**Schizosaccharomyces pombe plb2 Probable lysophospholipase 2**

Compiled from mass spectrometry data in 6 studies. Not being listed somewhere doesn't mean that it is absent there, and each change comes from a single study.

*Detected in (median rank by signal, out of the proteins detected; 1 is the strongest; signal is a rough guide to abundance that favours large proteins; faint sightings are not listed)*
  cultured cells  rank 820 of 1800 (4 studies, 580 to 1200)

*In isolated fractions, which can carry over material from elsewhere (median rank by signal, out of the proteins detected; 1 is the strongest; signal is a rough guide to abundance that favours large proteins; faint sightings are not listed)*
  cultured cells, culture medium  rank 470 of 2800 (1 study)

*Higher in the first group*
  phosphate starvation for 12 h vs phosphate-replete medium, in culture medium of Schizosaccharomyces pombe cells grown in defined synthetic medium for 12 h: 4.7× (n=3)

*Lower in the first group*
  thiamine (3 h, slp1 repression) vs no thiamine (3 h), in fission yeast p41-nmt1:slp1 cells grown in EMM: 1.7× (n=4)
  thiamine (4 h, slp1 repression) vs 0 h, in fission yeast p41-nmt1:slp1 cells grown in EMM: 1.7× (n=4)
  thiamine (5 h, slp1 repression) vs 0 h, in fission yeast p41-nmt1:slp1 cells grown in EMM: 2× (n=4)
  thiamine (6 h, slp1 repression) vs 0 h, in fission yeast p41-nmt1:slp1 cells grown in EMM: 2× (n=4)
  phosphate-free medium for 8 h vs before starvation, in Schizosaccharomyces pombe whole-cell lysates: 3.7×
  phosphate-free medium for 12 h vs before starvation, in Schizosaccharomyces pombe whole-cell lysates: 5.8×
  phosphate-free medium for 24 h vs before starvation, in Schizosaccharomyces pombe whole-cell lysates: 8.5×